Ncaph2 – Condensin-2 complex subunit H2 in Mus musculus [Q8BSP2]

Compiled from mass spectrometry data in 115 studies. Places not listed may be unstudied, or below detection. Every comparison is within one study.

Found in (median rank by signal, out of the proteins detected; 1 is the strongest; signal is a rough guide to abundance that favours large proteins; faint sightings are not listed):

E0771 cells	#2300 of 6000 (1 study)
MH22a cells	#2700 of 6300 (1 study)
forearm bone	#2800 of 6400 (1 study)
spleen	#3200 of 8300 (2 studies, 2700 to 3700)
induced regulatory T cells	#2200 of 3800 (1 study)
activated splenocytes	#2600 of 5000 (1 study)
spermatocytes	#3000 of 7000 (1 study)
CD4+ T cells	#3100 of 7200 (4 studies, 2400 to 5100)
mini-oocytes	#2900 of 6000 (1 study)
CD8+ T cells	#3100 of 6800 (9 studies, middle half 2800 to 3600)
Th2 cells	#3200 of 7200 (2 studies, 1900 to 4400)
BMA3.1A7 cells	#2800 of 5500 (1 study)
T cells	#3100 of 6800 (2 studies, 3000 to 3300)
activated CD4+ T cells	#2600 of 4800 (1 study)
pancreatic epithelial cells	#2800 of 5400 (1 study)
MutuDC cells	#3100 of 6400 (1 study)
femur	#3000 of 6200 (1 study)
bone marrow pro/pre-B cells	#2500 of 4200 (1 study)
Pfa1 cells	#2500 of 4100 (1 study)
blood progenitor cells	#3600 of 8300 (1 study)
spermatogonia	#3000 of 5900 (2 studies, 2200 to 3900)
Neuro-2a cells	#3400 of 7200 (2 studies, 3200 to 3700)
lymph node T cells	#3400 of 7000 (1 study)
pelvis	#3200 of 6100 (1 study)
cytotoxic T cells	#3400 of 6700 (4 studies, 2700 to 3600)
B16-F10 cells	#3500 of 7400 (1 study)
bone marrow-derived macrophages	#3700 of 7800 (3 studies, 3000 to 5300)
J774A.1 cells	#3200 of 5900 (1 study)
preCFU-E bone marrow progenitors	#2800 of 4400 (1 study)
posterior presomitic mesoderm	#3600 of 7400 (1 study)
anterior presomitic mesoderm	#3600 of 7500 (1 study)
spinal cord neural stem cells	#3000 of 5400 (1 study)
B cells	#3600 of 7500 (1 study)
bone marrow monocytes	#2700 of 4100 (1 study)
immortalized bone marrow-derived macrophages	#3100 of 5400 (2 studies, 2200 to 4000)
lineage-negative bone marrow cells	#2700 of 4000 (1 study)
somites	#3700 of 7500 (1 study)
mIMCD-3 cells	#3000 of 5100 (2 studies, 2600 to 3400)
preMegE bone marrow progenitors	#2800 of 4200 (1 study)
iKras PDAC cells	#3100 of 5100 (1 study)
CLU177 cells	#2800 of 4100 (1 study)
Th17 cells	#3400 of 6000 (1 study)
AML cells	#3300 of 5600 (1 study)
embryonic stem cells	#3700 of 6800 (9 studies, middle half 3500 to 3900)
leukemia stem cells	#3500 of 6100 (2 studies, 2300 to 4800)
lung adenocarcinoma cells	#3500 of 5500 (1 study)
embryonic fibroblasts	#3900 of 6900 (9 studies, middle half 3600 to 4600)
hematopoietic progenitor cells	#3800 of 6600 (1 study)
thymus	#4200 of 7900 (2 studies, 3700 to 4800)
RAW264.7 cells	#3700 of 6200 (1 study)
fibroblasts	#3300 of 4800 (1 study)
MEF cells	#3500 of 5100 (1 study)
NIH-3T3 cells	#4100 of 6800 (3 studies, 2700 to 4600)
Ba/F3 cells	#3800 of 5700 (1 study)
hepatoma cells	#4700 of 8600 (1 study)
pancreatic cancer cells	#4300 of 7100 (1 study)
bone marrow inflammatory monocytes	#4200 of 6700 (1 study)
C2C12 cells	#4500 of 7200 (1 study)
ML-1 cells	#4400 of 7000 (1 study)
muscle stem cells	#4400 of 6900 (1 study)
pluripotent stem cells	#4500 of 7000 (1 study)
spinal cord stem cell cultures	#4800 of 7700 (1 study)
embryo head	#4800 of 7400 (1 study)
mast cells	#4600 of 6600 (1 study)
IMG microglial cells	#5600 of 8100 (1 study)

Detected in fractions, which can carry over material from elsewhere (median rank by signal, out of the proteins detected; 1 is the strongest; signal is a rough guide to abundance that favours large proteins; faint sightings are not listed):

J774 macrophages, light membranes	#790 of 3100 (1 study)
embryonic stem cells, mitotic chromosomes	#800 of 3100 (1 study)
pluripotent stem cells, chromatin	#1600 of 5600 (1 study)
embryonic stem cells, chromatin	#2000 of 7900 (1 study)

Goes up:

8-cell embryo vs 4-cell embryo [mouse oocytes and preimplantation embryos]: quantified only in 8-cell (n=3)
activated vs naive [primary B cells from mouse lymph nodes]: quantified only in Activated control (n=3)
LPS and IL-4 (24 h) vs naive [CD19+ B cells sorted from lymph nodes of adult C57BL/6 mice]: quantified only in LPS + IL-4 (n=3)
anti-CD40 (40 h) vs naive [B cells purified from lymph nodes of adult C57BL/6 mice]: quantified only in CD40 (n=3)
anti-CD40 + IL-4 (40 h) vs naive [B cells purified from lymph nodes of adult C57BL/6 mice]: quantified only in CD40 + IL-4 (n=3)
anti-IgM (40 h) vs naive [B cells purified from lymph nodes of adult C57BL/6 mice]: quantified only in IgM (n=3)
anti-IgM + anti-CD40 (40 h) vs naive [B cells purified from lymph nodes of adult C57BL/6 mice]: quantified only in IgM + CD40 (n=3); this study has 2 more such comparisons
CD3/CD28 stimulation for 48 h vs not stimulated, Foxk1 knockout [CD8+ T cells from wild-type mice]: 3.5-fold (n=4)
Clpp knockout vs control, both with non-targeting siRNA [immortalized mouse embryonic fibroblasts]: quantified only in CLPP KO (n=3)
wild-type Citrobacter rodentium infection vs uninfected [intestinal epithelial cells isolated from the colon of mice]: 1.4-fold (n=2)
4 weeks vs 1 week of age [kidney of C57BL/6J mice]: 2.6-fold (n=10)
4F mini-oocytes (day 21) vs in vivo fully grown oocytes [oocyte-like cells (mini-oocytes) induced in culture from mouse embryonic stem cells vs fully grown oocytes collected from ovaries of mice]: 1.7-fold (n=3)

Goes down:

rapamycin vs no rapamycin, both with anti-IgM + anti-CD40 + IL-4 [primary B cells from mouse lymph nodes, activated in culture]: 2-fold (n=3)
MYCi361 vs untreated, both activated [primary B cells from mouse lymph nodes]: 2.4-fold (n=3)
TLR9 ligand added vs none, in wild-type B cells stimulated with anti-IgM and anti-CD40 [splenic CD23+ B cells from mice, purified and stimulated in vitro]: 1.3-fold (n=4)
TLR9 ligand added vs none, in Rock1 knockout B cells stimulated with anti-IgM and anti-CD40 [splenic CD23+ B cells from mice, purified and stimulated in vitro]: 1.4-fold (n=4)
Ybx1 shRNA knockdown vs non-targeting shRNA [mouse Ba/F3 pro-B cells expressing JAK2 V617F]: 1.9-fold (n=4)
Compound 27 Elovl1 inhibitor (5 days) vs vehicle [cytoplasmic fraction of bone marrow cells from INR leukemic mice co-cultured with bone marrow endothelial cells]: 1.6-fold (n=3)
CD3/CD28 activation for 48 h vs non-stimulated, empty vector [primary CD4+ T cells from mice transduced with an empty vector]: 1.9-fold (n=4)
C. rodentium-attached vs non-attached cells, wild-type infection at 6 dpi [EpCAM+ colonic epithelial cells sorted from distal colon of C57BL/6 mice]: 1.7-fold (n=3)
C. rodentium-attached vs non-attached cells, CRM12 infection at 6 dpi [EpCAM+ colonic epithelial cells sorted from distal colon of C57BL/6 mice]: 1.5-fold (n=3)
CYLD-deficient vs wild-type, day 3 of reprogramming [mouse embryonic fibroblasts and early iPSC colonies during reprogramming with Yamanaka factors]: 1.6-fold (n=3)
Ctu1 knockout vs control, both with 50 nM rapamycin [mouse EPP2 pancreatic cancer cells with doxycycline-induced Cas9]: 1.8-fold (n=5)
Elp3 knockout vs control, both with 50 nM rapamycin [mouse EPP2 pancreatic cancer cells with doxycycline-induced Cas9]: 2-fold (n=5)
differentiated enterocyte-like state (Wnt inhibition with IWP-2) vs crypt-like state (Wnt stimulation with CHIR99021) [mini-gut organoids grown from mouse Lgr5+ intestinal stem cells in Matrigel]: 2-fold (n=3)
differentiated (Wnt inhibition, IWP-2) vs crypt-like (Wnt stimulation, CHIR99021) [mini-gut organoids grown in Matrigel from mouse Lgr5+ intestinal stem cells]: 2-fold (n=3)
Mycobacterium tuberculosis infection (MOI 5, 24 h) vs uninfected [J774.2 mouse macrophage cells]: 2.6-fold (n=3)
450 mOsm/l medium vs 350 mOsm/l control, both at 37 °C [quiescent primary lung fibroblasts from mice, grown to confluence in culture]: 1.4-fold (n=2)
IgE and IL-4 vs untreated [cultured primary mouse mast cells]: 1.9-fold (n=4)
IgE and IL-33 vs untreated [cultured primary mouse mast cells]: 1.5-fold (n=4)
IL-4 and IL-33 vs untreated [cultured primary mouse mast cells]: 1.5-fold (n=4)
IgE, IL-4 and IL-33 vs untreated [cultured primary mouse mast cells]: 1.9-fold (n=4)
osmotic stress (sucrose 450 mosm/L, 24 h) vs control medium, both mock transfected [mouse embryonic fibroblast (MEF) cells]: 1.8-fold (n=5)
osmotic stress (sucrose 450 mosm/L, 24 h) vs control medium, both Bpgm knockdown [mouse embryonic fibroblast (MEF) cells]: 1.7-fold (n=5)
CpG vs mock [MutuDC dendritic cell line from mouse]: 1.5-fold (n=3)
LPS vs untreated, in ROSA control knockout cells [RAW264.7-Dox-Cas9 mouse macrophage cells with Cas9 induced by doxycycline]: 1.7-fold (n=3)
early diplotene vs late pachytene spermatocytes [sorted male germ cells from mouse testis]: 1.6-fold (n=3)
4 weeks vs 1 week of age [spleen of C57BL/6J mice]: 2.2-fold (n=10)
8 weeks vs 4 weeks of age [spleen of C57BL/6J mice]: 1.6-fold (n=10)
IL-1β and IL-23 (psoriatic) vs IL-7 alone (homeostatic) [in vitro-expanded IL-17-producing γδ T cells from mouse lymph nodes]: 1.6-fold (n=12)

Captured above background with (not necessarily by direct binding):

flow-sorted mitotic chromosomes vs mitotic lysate pellet [mitotic lysate pellet of metaphase-arrested mouse E14Tg2a embryonic stem cells]: 7.7-fold (n=3)
anti-NCAPH2 antibody pull-down vs rabbit IgG control [anti-NCAPH2 antibody (Bethyl A302-276A) pull-downs from mouse E14 embryonic stem cells]: 12000-fold (n=4)
Ncaph2-FLAG pull-down vs untagged control [anti-FLAG pull-downs from mouse E14 embryonic stem cells]: 4500-fold (n=4)

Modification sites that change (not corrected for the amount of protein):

S235 and/or S252 phosphorylation (Q8BSP2): Fgfr2 lacking exon 18 overexpression vs GFP [mouse NMuMG mammary epithelial cells stably expressing the indicated construct]: quantified only in GFP control (n=4)
S280 phosphorylation (Q8BSP2): JAK2 V617F vs wild-type JAK2, both untreated [mouse Ba/F3 pro-B cells expressing JAK2]: quantified only in V617F untreated (n=4)
S494 phosphorylation (Q8BSP2): etoposide (0.5 µM, 4 h) vs untreated [mouse embryonic stem cells grown in SILAC medium]: 1.8-fold higher (n=2)